# Cdc40 protein (Cdc40), Rattus norvegicus

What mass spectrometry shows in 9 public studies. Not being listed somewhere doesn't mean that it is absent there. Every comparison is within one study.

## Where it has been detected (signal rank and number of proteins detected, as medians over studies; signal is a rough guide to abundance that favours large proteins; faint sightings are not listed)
• heart primordium | rank 1500 of 7200 (1 study)
• primitive heart tube | rank 2100 of 7100 (1 study)
• thymus | rank 1700 of 3800 (1 study)
• INS-1E cells | rank 3700 of 10000 (1 study)
• submandibular gland | rank 2800 of 4700 (1 study)
• liver | rank 3100 of 5200 (2 studies, 1700 to 4500)
• R28 cells | rank 2900 of 4200 (1 study)
• heart | rank 4000 of 6500 (2 studies, 3700 to 4400)
• bone marrow mesenchymal stromal cells | rank 4600 of 7300 (1 study)

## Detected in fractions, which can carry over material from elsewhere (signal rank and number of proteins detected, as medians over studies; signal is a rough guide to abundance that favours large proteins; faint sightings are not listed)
• INS-1E cells, nucleus | rank 1200 of 9300 (1 study)

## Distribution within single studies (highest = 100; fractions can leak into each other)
• fractions of INS-1E cells: nucleus 100, whole 15, membranes 10, cytoplasm 3

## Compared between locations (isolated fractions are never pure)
• cytoplasm vs total lysate, in Rattus norvegicus INS-1E cells: 6.6-fold lower (n=3)
• membrane fraction vs total lysate, in Rattus norvegicus INS-1E cells: 1.9-fold lower (n=3)
• nucleus vs total lysate, in Rattus norvegicus INS-1E cells: 6.1-fold higher (n=3)